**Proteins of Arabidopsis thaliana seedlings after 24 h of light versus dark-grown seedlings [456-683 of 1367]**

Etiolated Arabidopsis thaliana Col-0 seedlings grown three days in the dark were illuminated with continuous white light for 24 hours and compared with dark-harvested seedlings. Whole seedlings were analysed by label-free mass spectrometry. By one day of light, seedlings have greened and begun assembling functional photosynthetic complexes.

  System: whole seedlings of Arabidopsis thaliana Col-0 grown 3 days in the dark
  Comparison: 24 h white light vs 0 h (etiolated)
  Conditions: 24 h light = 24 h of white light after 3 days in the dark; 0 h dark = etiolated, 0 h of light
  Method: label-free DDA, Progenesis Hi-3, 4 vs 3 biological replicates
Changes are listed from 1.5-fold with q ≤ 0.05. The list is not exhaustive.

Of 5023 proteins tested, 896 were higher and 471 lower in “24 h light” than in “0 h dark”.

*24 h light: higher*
GLU1 (Ferredoxin-dependent glutamate synthase 1, chloroplastic/mitochondrial): 3.8x, 4/4 agree, q=0.0001; At4g18810 (NAD(P)-binding Rossmann-fold superfamily protein): 3.8x, 4/4 agree, q=0.0002; NIA2 (Nitrate reductase [NADH] 2): 3.8x, 4/4 agree, q=0.0004; rpoC2 (DNA-directed RNA polymerase subunit beta''): 3.7x, 4/4 agree, q=0.002; UGT78D1 (Flavonol-3-O-rhamnosyltransferase): 3.7x, 4/4 agree, q=0.0007; CHLD (Magnesium-chelatase subunit ChlD, chloroplastic): 3.7x, 4/4 agree, q=4e-05; MORF9 (Multiple organellar RNA editing factor 9, chloroplastic): 3.7x, 4/4 agree, q=0.05; XTH7 (Probable xyloglucan endotransglucosylase/hydrolase protein 7): 3.7x, 4/4 agree, q=3e-05; At1g62850 (Class I peptide chain release factor): 3.7x, 4/4 agree, q=0.03; At4g10000 (Thioredoxin family protein): 3.7x, 4/4 agree, q=5e-05; CM1 (Chorismate mutase 1, chloroplastic): 3.7x, 4/4 agree, q=0.02; At3g02730 (Thioredoxin F1, chloroplastic): 3.7x, 4/4 agree, q=8e-06; CP12-1 (Calvin cycle protein CP12-1, chloroplastic): 3.7x, 4/4 agree, q=0.003; AT5G17170.1: 3.7x, 4/4 agree, q=0.003; FER4 (Ferritin-4, chloroplastic): 3.7x, 4/4 agree, q=0.0005; PPD6 (PsbP domain-containing protein 6, chloroplastic): 3.7x, 4/4 agree, q=0.0006; GLUTRBP (Glutamyl-tRNA reductase-binding protein, chloroplastic): 3.7x, 4/4 agree, q=0.0002.
At5g58330 (Malate dehydrogenase [NADP], chloroplastic): 3.7x, 4/4 agree, q=1e-05; OVA4 (Tryptophan--tRNA ligase, chloroplastic/mitochondrial): 3.6x, 4/4 agree, q=0.0001; PTAC14 (Protein PLASTID TRANSCRIPTIONALLY ACTIVE 14): 3.6x, 4/4 agree, q=0.0004; PSBQ1 (Oxygen-evolving enhancer protein 3-1, chloroplastic): 3.6x, 4/4 agree, q=1e-05; EMB2369 (Leucine--tRNA ligase, chloroplastic/mitochondrial): 3.6x, 4/4 agree, q=4e-05; At3g49140 (Uncharacterized protein At3g49140): 3.6x, 4/4 agree, q=0.0007; BAM3 (Beta-amylase 3, chloroplastic): 3.6x, 4/4 agree, q=0.0001; At1g06690 (Uncharacterized oxidoreductase At1g06690, chloroplastic): 3.6x, 4/4 agree, q=2e-05; At5g52970 (Thylakoid lumenal 15.0 kDa protein 2, chloroplastic): 3.6x, 4/4 agree, q=6e-05; FLN1 (Fructokinase-like 1, chloroplastic): 3.6x, 4/4 agree, q=0.0002; At1g71500 (Uncharacterized protein At1g71500): 3.6x, 4/4 agree, q=3e-05; AOR (NADPH-dependent alkenal/one oxidoreductase, chloroplastic): 3.6x, 4/4 agree, q=2e-05; rpoC1 (DNA-directed RNA polymerase subunit beta'): 3.6x, 4/4 agree, q=0.0003; At4g02530 (Thylakoid lumenal 16.5 kDa protein, chloroplastic): 3.6x, 4/4 agree, q=2e-05; At3g25820 (AT3G25820 protein): 3.6x, 4/4 agree, q=0.009; At1g33811 (GDSL esterase/lipase At1g33811): 3.5x, 4/4 agree, q=0.002; PPD1 (PsbP domain-containing protein 1, chloroplastic): 3.5x, 4/4 agree, q=0.0004.
rps19 (Small ribosomal subunit protein uS19c): 3.5x, 4/4 agree, q=0.0004; At4g17560 (Large ribosomal subunit protein bL19cz): 3.5x, 4/4 agree, q=0.003; MET1 (Protein MET1, chloroplastic): 3.5x, 4/4 agree, q=2e-05; RPL10 (Large ribosomal subunit protein uL10c): 3.5x, 4/4 agree, q=2e-05; FHY1 (Flavin mononucleotide hydrolase 1, chloroplatic): 3.5x, 4/4 agree, q=0.02; atpE (ATP synthase epsilon chain, chloroplastic): 3.5x, 4/4 agree, q=2e-05; CHLI2 (Magnesium-chelatase subunit ChlI-2, chloroplastic): 3.5x, 4/4 agree, q=9e-06; INVE (Alkaline/neutral invertase E, chloroplastic): 3.5x, 4/4 agree, q=0.002; RPL3A (Large ribosomal subunit protein uL3c): 3.5x, 4/4 agree, q=4e-05; CHLP (Geranylgeranyl diphosphate reductase, chloroplastic): 3.5x, 4/4 agree, q=4e-06; FKBP19 (Peptidyl-prolyl cis-trans isomerase FKBP19, chloroplastic): 3.5x, 4/4 agree, q=2e-06; HCAR (7-hydroxymethyl chlorophyll a reductase, chloroplastic): 3.5x, 4/4 agree, q=0.001; At5g65840 (Thioredoxin superfamily protein): 3.4x, 4/4 agree, q=0.0005; At3g09050 (8-amino-7-oxononanoate synthase): 3.4x, 4/4 agree, q=0.0001; ndhO (NAD(P)H-quinone oxidoreductase subunit O, chloroplastic): 3.4x, 4/4 agree, q=6e-05; At1g22660 (Polynucleotide adenylyltransferase family protein): 3.4x, 4/4 agree, q=0.003; At3g24080 (KRR1 family protein): 3.4x, 4/4 agree, q=0.05.
HOL1 (Thiocyanate methyltransferase 1): 3.4x, 4/4 agree, q=1e-05; TL29 (Thylakoid lumenal 29 kDa protein, chloroplastic): 3.4x, 4/4 agree, q=5e-05; PDE338 (Protein PIGMENT DEFECTIVE 338, chloroplastic): 3.4x, 4/4 agree, q=0.01; ADNT1/COAC1/COAC2 (Mitochondrial adenine nucleotide transporter ADNT1): 3.4x, 4/4 agree, q=0.002; RPI3 (Probable ribose-5-phosphate isomerase 3, chloroplastic): 3.4x, 4/4 agree, q=5e-06; GRIP (Protein GRIP): 3.3x, 4/4 agree, q=8e-05; PAP8 (Probable plastid-lipid-associated protein 8, chloroplastic): 3.3x, 4/4 agree, q=4e-05; PSB27-1 (Photosystem II repair protein PSB27-H1, chloroplastic): 3.3x, 4/4 agree, q=2e-06; At1g60000 (AT1G60000 protein): 3.3x, 4/4 agree, q=4e-05; TKL-1 (Transketolase-1, chloroplastic): 3.3x, 4/4 agree, q=3e-06; CYP97B3 (Cytochrome P450 97B3, chloroplastic): 3.3x, 4/4 agree, q=0.03; LFNR1 (Ferredoxin--NADP reductase, leaf isozyme 1, chloroplastic): 3.3x, 4/4 agree, q=2e-05; At1g50450 (Saccharopine dehydrogenase NADP binding domain-containing protein): 3.3x, 4/4 agree, q=0.0003; At1g75460 (ATP-dependent protease La (LON) domain protein): 3.3x, 4/4 agree, q=0.0001; GSL-OH (Probable 2-oxoacid dependent dioxygenase): 3.3x, 4/4 agree, q=1e-05; rps5 (Small ribosomal subunit protein uS5c): 3.3x, 4/4 agree, q=1e-05; CCS (Copper chaperone for superoxide dismutase, chloroplastic/cytosolic): 3.3x, 4/4 agree, q=0.002.
At3g29185 (Uncharacterized protein At3g29185): 3.3x, 4/4 agree, q=9e-05; BAM2 (Beta-amylase 2, chloroplastic): 3.2x, 4/4 agree, q=0.04; rps15 (Small ribosomal subunit protein uS15c): 3.2x, 4/4 agree, q=0.0001; DEGP2 (Protease Do-like 2, chloroplastic): 3.2x, 4/4 agree, q=2e-05; CEP3 (KDEL-tailed cysteine endopeptidase CEP3): 3.2x, 4/4 agree, q=4e-05; CITRX (Thioredoxin-like protein CITRX, chloroplastic): 3.2x, 4/4 agree, q=6e-05; rps3 (Small ribosomal subunit protein uS3c): 3.2x, 4/4 agree, q=0.0006; RPS16-1 (Small ribosomal subunit protein bS16cy): 3.2x, 4/4 agree, q=0.0003; MPH1 (Protein MAINTENANCE OF PSII UNDER HIGH LIGHT 1): 3.2x, 4/4 agree, q=8e-06; ZHD1 (Zinc-finger homeodomain protein 1): 3.2x, 4/4 agree, q=0.01; At2g35450 (Uncharacterized protein At2g35450): 3.2x, 4/4 agree, q=0.004; CRR6 (Protein CHLORORESPIRATORY REDUCTION 6, chloroplastic): 3.2x, 4/4 agree, q=0.0002; PNSB2 (Photosynthetic NDH subunit of subcomplex B 2, chloroplastic): 3.2x, 4/4 agree, q=0.0006; HEMB1 (Delta-aminolevulinic acid dehydratase 1, chloroplastic): 3.2x, 4/4 agree, q=2e-05; TIC22 (Protein TIC 22, chloroplastic): 3.2x, 4/4 agree, q=0.0005; At4g36530 (AT4G36530 protein): 3.1x, 4/4 agree, q=0.01; APG3 (Peptide chain release factor APG3, chloroplastic): 3.1x, 4/4 agree, q=5e-05.
SCPL8 (Serine carboxypeptidase-like 8): 3.1x, 4/4 agree, q=7e-05; CTPA2 (Carboxyl-terminal-processing peptidase 2, chloroplastic): 3.1x, 4/4 agree, q=0.001; At4g29670 (Thioredoxin-like 2-2, chloroplastic): 3.1x, 4/4 agree, q=7e-05; FTRA2 (Ferredoxin-thioredoxin reductase subunit A2, chloroplastic): 3.1x, 4/4 agree, q=0.0002; ELIP2 (Early light-induced protein 2, chloroplastic): 3.1x, 4/4 agree, q=0.003; AT5G42760.1: 3.1x, 4/4 agree, q=0.003; At4g29400 (Oxidoreductase/transition metal ion-binding protein (DUF3531)): 3.1x, 4/4 agree, q=0.0005; At5g09995 (Transmembrane protein): 3.1x, 4/4 agree, q=0.006; PAP1 (Probable plastid-lipid-associated protein 1, chloroplastic): 3.1x, 4/4 agree, q=0.002; At2g03420 (Uncharacterized protein At2g03420): 3.1x, 4/4 agree, q=6e-05; REC2 (Protein REDUCED CHLOROPLAST COVERAGE 2): 3.1x, 4/4 agree, q=6e-05; FER1 (Ferritin-1, chloroplastic): 3.1x, 4/4 agree, q=0.02; LHCA4 (Chlorophyll a-b binding protein 4, chloroplastic): 3.1x, 4/4 agree, q=0.04; FER3 (Ferritin-3, chloroplastic): 3.1x, 4/4 agree, q=3e-05; PMDH2 (Malate dehydrogenase 2, peroxisomal): 3.1x, 4/4 agree, q=3e-05; OVA5 (Lysine--tRNA ligase, chloroplastic/mitochondrial): 3.1x, 4/4 agree, q=0.003; CXE4 (Probable carboxylesterase 4, mitochondrial): 3x, 4/4 agree, q=0.001.
XTH31 (Xyloglucan endotransglucosylase/hydrolase protein 31): 3x, 4/4 agree, q=0.0008; PER22 (Peroxidase 22): 3x, 4/4 agree, q=0.0004; At2g34460 (Uncharacterized protein At2g34460, chloroplastic): 3x, 4/4 agree, q=8e-05; SUS3/SUS4/SUS1 (Sucrose synthase 3): 3x, 4/4 agree, q=0.0004; FTSHI4 (Probable inactive ATP-dependent zinc metalloprotease FTSHI 4, chloroplastic): 3x, 4/4 agree, q=0.01; TOM2AH1 (Tetraspanin-20): 3x, 4/4 agree, q=0.01; ENODL2 (Early nodulin-like protein 2): 3x, 4/4 agree, q=4e-06; ATHX (Thioredoxin X, chloroplastic): 3x, 4/4 agree, q=0.01; RH3 (DEAD-box ATP-dependent RNA helicase 3, chloroplastic): 3x, 4/4 agree, q=4e-05; FFC (Signal recognition particle subunit SRP54, chloroplastic): 3x, 4/4 agree, q=4e-05; ZDS1 (Zeta-carotene desaturase, chloroplastic/chromoplastic): 3x, 4/4 agree, q=3e-05; At2g27680 (At2g27680/F15K20.22): 3x, 4/4 agree, q=0.0002.

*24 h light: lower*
IQD31 (Protein IQ-DOMAIN 31): 1.9x, 4/4 agree, q=0.002; At4g11040 (Probable protein phosphatase 2C 54): 1.9x, 4/4 agree, q=0.004; At3g15280 ((thale cress) hypothetical protein): 1.8x, 4/4 agree, q=0.0004; RHM2 (Trifunctional UDP-glucose 4,6-dehydratase/UDP-4-keto-6-deoxy-D-glucose 3,5-epimerase/UDP-4-keto-L-rhamnose-reductase RHM2): 1.8x, 4/4 agree, q=0.0006; HMGB7 (High mobility group B protein 7): 1.8x, 4/4 agree, q=0.03; ACA2/ACA7 (Calcium-transporting ATPase 2, plasma membrane-type): 1.8x, 4/4 agree, q=0.005; NET2D (Protein NETWORKED 2D): 1.8x, 4/4 agree, q=0.008; PIP1-2 (Aquaporin PIP1-2): 1.8x, 4/4 agree, q=0.007; At1g77840 (Probable eukaryotic translation initiation factor 5-2): 1.8x, 4/4 agree, q=0.05; At5g13560 (At5g13560): 1.8x, 4/4 agree, q=0.002; CCaP1 (Cytosolic calcium-binding protein 1): 1.8x, 4/4 agree, q=0.0002; LPAT2 (1-acyl-sn-glycerol-3-phosphate acyltransferase 2): 1.8x, 4/4 agree, q=0.004; At2g45330 (2'-phosphotransferase): 1.8x, 4/4 agree, q=0.04.
At2g39420 (Putative phospholipase): 1.8x, 4/4 agree, q=0.01; CCaP2 (Cytosolic calcium-binding protein 2): 1.8x, 4/4 agree, q=0.0003; At4g26965 (NADH dehydrogenase [ubiquinone] 1 alpha subcomplex subunit 12): 1.8x, 4/4 agree, q=0.02; AUG7 (AUGMIN subunit 7): 1.8x, 4/4 agree, q=0.003; At1g67350 (At1g67350): 1.8x, 4/4 agree, q=0.04; At5g65910 (BSD domain-containing protein): 1.8x, 4/4 agree, q=0.001; RTNLB8 (Reticulon-like protein B8): 1.8x, 4/4 agree, q=0.01; At1g47840 (Hexokinase-like 1 protein): 1.8x, 4/4 agree, q=0.009; AGD8 (Probable ADP-ribosylation factor GTPase-activating protein AGD8): 1.8x, 4/4 agree, q=0.0005; CPL1 (RNA polymerase II C-terminal domain phosphatase-like 1): 1.8x, 4/4 agree, q=0.01; AP4M (AP-4 complex subunit mu): 1.8x, 4/4 agree, q=0.04; At3g03570 ((thale cress) hypothetical protein): 1.8x, 4/4 agree, q=0.03; AT4G36600.1: 1.8x, 4/4 agree, q=0.005.
At1g20430 (Uncharacterized protein): 1.8x, 4/4 agree, q=0.009; LRX2/LRX1 (Leucine-rich repeat extensin-like protein 2): 1.8x, 4/4 agree, q=0.04; RFC1 (Replication factor C subunit 1): 1.8x, 4/4 agree, q=0.03; At4g33740 (Myb-like protein X): 1.8x, 4/4 agree, q=0.0004; BHLH129 (Transcription factor bHLH129): 1.8x, 4/4 agree, q=0.01; OBAP1A (Oil body-associated protein 1A): 1.8x, 4/4 agree, q=0.003; WIN2 (Probable protein phosphatase 2C 59): 1.8x, 4/4 agree, q=0.04; SAM2 (S-adenosylmethionine synthase 2): 1.8x, 4/4 agree, q=0.001; PSL4 (Glucosidase 2 subunit beta): 1.8x, 4/4 agree, q=0.001; FER (Receptor-like protein kinase FERONIA): 1.8x, 4/4 agree, q=0.001; VTE4 (Tocopherol O-methyltransferase, chloroplastic): 1.8x, 4/4 agree, q=0.0007; TMK1/TMK2 (Receptor protein kinase TMK1): 1.8x, 4/4 agree, q=0.0002; PIP1-3 (Aquaporin PIP1-3): 1.8x, 4/4 agree, q=0.01.
At1g04290 ((thale cress) hypothetical protein): 1.8x, 4/4 agree, q=0.01; At1g71070 (At1g71070/F23N20_6): 1.8x, 4/4 agree, q=0.008; PA200 (Proteasome activator subunit 4): 1.8x, 4/4 agree, q=0.006; GC1 (Golgin candidate 1): 1.8x, 4/4 agree, q=0.02; BCHC2 (BEACH domain-containing protein C2): 1.8x, 4/4 agree, q=0.0004; MEBL (Membrane protein of ER body-like protein): 1.8x, 4/4 agree, q=0.03; UGT71D1 (UDP-glycosyltransferase 71D1): 1.8x, 4/4 agree, q=0.02; At5g61910 (DCD (Development and Cell Death) domain protein): 1.8x, 4/4 agree, q=0.02; EXLA2 (Expansin-like A2): 1.8x, 4/4 agree, q=0.02; RAP74 (Transcription initiation factor IIF subunit alpha): 1.8x, 4/4 agree, q=0.01; CCaP3 (Cytosolic calcium-binding protein 3): 1.7x, 4/4 agree, q=0.006; CYP21-2 (Peptidyl-prolyl cis-trans isomerase CYP21-2): 1.7x, 4/4 agree, q=0.04; MSSP1 (Monosaccharide-sensing protein 1): 1.7x, 4/4 agree, q=0.0008.
At3g01800 (Ribosome-recycling factor, chloroplastic): 1.7x, 4/4 agree, q=0.02; SUN1 (SUN domain-containing protein 1): 1.7x, 4/4 agree, q=0.008; TOR1 (Microtubule-associated protein TORTIFOLIA1): 1.7x, 4/4 agree, q=0.006; At5g45510 (Probable disease resistance protein At5g45510): 1.7x, 4/4 agree, q=0.007; TUBB7 (Tubulin beta-7 chain): 1.7x, 4/4 agree, q=0.003; ABCG35 (ABC transporter G family member 35): 1.7x, 4/4 agree, q=0.001; At3g03590 (DM2 domain-containing protein): 1.7x, 4/4 agree, q=0.03; RABA3 (Ras-related protein RABA3): 1.7x, 4/4 agree, q=0.01; At5g14240 (Uncharacterized protein At5g14240): 1.7x, 4/4 agree, q=0.0006; At1g07645 (DSI-1VOC): 1.7x, 4/4 agree, q=0.0002; MOR1 (Protein MOR1): 1.7x, 4/4 agree, q=0.01; At5g10740 (Probable protein phosphatase 2C 69): 1.7x, 4/4 agree, q=0.03; RBG4 (Glycine-rich RNA-binding protein 4, mitochondrial): 1.7x, 4/4 agree, q=0.001.
At3g17520 (Late embryogenesis abundant protein (LEA) family protein): 1.7x, 4/4 agree, q=0.001; TMN11 (Transmembrane 9 superfamily member 11): 1.7x, 4/4 agree, q=0.006; At5g20400 ((thale cress) hypothetical protein): 1.7x, 4/4 agree, q=0.006; TUBB8 (Tubulin beta-8 chain): 1.7x, 4/4 agree, q=0.0001; At4g21020 (Late embryogenesis abundant protein (LEA) family protein): 1.7x, 4/4 agree, q=0.0005; VHA-d1 (V-type proton ATPase subunit d1): 1.7x, 4/4 agree, q=0.006; UGT85A2 (UDP-glycosyltransferase 85A2): 1.7x, 4/4 agree, q=0.002; At3g26770 (Alcohol dehydrogenase-like protein): 1.7x, 4/4 agree, q=0.02; AT1G78880.1: 1.7x, 4/4 agree, q=0.04; PXG2 (Peroxygenase 2): 1.7x, 4/4 agree, q=0.004; SAM1 (S-adenosylmethionine synthase 1): 1.7x, 4/4 agree, q=0.0001; PBC1 (Proteasome subunit beta type-3-A): 1.7x, 4/4 agree, q=0.001; MSR1 (Protein MANNAN SYNTHESIS-RELATED 1): 1.7x, 4/4 agree, q=0.002.
At2g18330 (AAA-type ATPase family protein): 1.7x, 4/4 agree, q=0.005; CUL3A (Cullin-3A): 1.7x, 4/4 agree, q=0.03; TMN12 (Transmembrane 9 superfamily member 12): 1.7x, 4/4 agree, q=0.001; At1g65010 (Putative WEB family protein At1g65010, chloroplastic): 1.7x, 4/4 agree, q=0.0002; At1g32160 (At1g32160/F3C3_6): 1.7x, 4/4 agree, q=0.002; At4g31340 (Uncharacterized protein At4g31340): 1.7x, 4/4 agree, q=6e-05; At3g53040 (Late embryogenesis abundant protein At3g53040): 1.7x, 4/4 agree, q=0.04; UGT76B1 (UDP-glycosyltransferase 76B1): 1.7x, 4/4 agree, q=0.001; At5g16870 (peptidyl-tRNA hydrolase): 1.7x, 4/4 agree, q=0.02; Mge1 (GrpE protein homolog 1, mitochondrial): 1.7x, 4/4 agree, q=0.0004; At1g05720 (Selenoprotein F): 1.7x, 4/4 agree, q=0.01; RACK1B (Small ribosomal subunit protein RACK1y): 1.7x, 4/4 agree, q=0.03; APG (GDSL esterase/lipase APG): 1.7x, 4/4 agree, q=0.006.
At1g76010 (Uncharacterized protein At1g76010): 1.7x, 4/4 agree, q=0.02; CCT6A (T-complex protein 1 subunit zeta 1): 1.7x, 4/4 agree, q=0.004; CCT6B (T-complex protein 1 subunit zeta 2): 1.7x, 4/4 agree, q=0.004; At5g61240 (Cf-5 disease resistance protein-like): 1.7x, 4/4 agree, q=0.003; GPT2/GPT1 (Glucose-6-phosphate/phosphate translocator 2, chloroplastic): 1.7x, 4/4 agree, q=0.02; At1g47970 (At1g47970): 1.7x, 4/4 agree, q=0.002; ICL (Isocitrate lyase): 1.7x, 4/4 agree, q=0.001; GPX8 (Probable glutathione peroxidase 8): 1.7x, 4/4 agree, q=0.03; ACCT2 (Acetyl-CoA acetyltransferase 2): 1.7x, 4/4 agree, q=0.001; KIN7C/KIN7L (Kinesin-like protein KIN-7C, mitochondrial): 1.7x, 4/4 agree, q=0.01; GCP1 (Germination-specific cysteine protease 1): 1.7x, 4/4 agree, q=0.009; At4g01700 (Glycoside hydrolase family 19 catalytic domain-containing protein): 1.7x, 4/4 agree, q=0.01; OST1B (Dolichyl-diphosphooligosaccharide--protein glycosyltransferase subunit 1B): 1.7x, 4/4 agree, q=0.01.
At1g16210 (Coiled-coil domain-containing protein): 1.7x, 4/4 agree, q=0.003; DDR4 (DDT domain-containing protein DDR4): 1.7x, 4/4 agree, q=0.02; AT5G14030.1: 1.7x, 4/4 agree, q=0.002; ASP3 (Aspartate aminotransferase 3, chloroplastic): 1.7x, 4/4 agree, q=0.01; IPUT1 (Inositol phosphorylceramide glucuronosyltransferase 1): 1.7x, 4/4 agree, q=0.005; At1g11480 (Eukaryotic translation initiation factor-like protein): 1.7x, 4/4 agree, q=0.0007; SMT1 (Cycloartenol-C-24-methyltransferase): 1.7x, 4/4 agree, q=0.0007; At4g18030 (Probable methyltransferase PMT14): 1.7x, 4/4 agree, q=0.002; TIM44-2/TIM44-1 (Mitochondrial import inner membrane translocase subunit TIM44-2): 1.7x, 4/4 agree, q=0.0008; At5g27410 (Branched-chain-amino-acid aminotransferase-like protein 2): 1.7x, 4/4 agree, q=0.0004.